== mina-1, Messenger RNA-binding inhibitor of apoptosis 1 in Caenorhabditis elegans ==

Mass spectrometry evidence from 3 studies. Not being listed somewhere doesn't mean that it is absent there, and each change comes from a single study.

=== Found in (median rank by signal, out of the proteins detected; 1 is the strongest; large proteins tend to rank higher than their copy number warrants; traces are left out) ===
young adult	#3800 of 5400 (1 study)

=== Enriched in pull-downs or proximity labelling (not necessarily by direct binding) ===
DAF-16::TurboID pull-down vs control line pull-down, wild-type background, in streptavidin pull-downs of biotinylated proteins from whole Caenorhabditis elegans animals: 40× (n=3)
DAF-16::TurboID pull-down in daf-2(e1370) vs control line pull-down, in streptavidin pull-downs of biotinylated proteins from whole Caenorhabditis elegans animals: 49× (n=3)
UV-crosslinked vs non-crosslinked oligo(dT) capture, wild type, in oligo(dT) pull-downs from young adult wild-type Caenorhabditis elegans worms: 16× (n=2)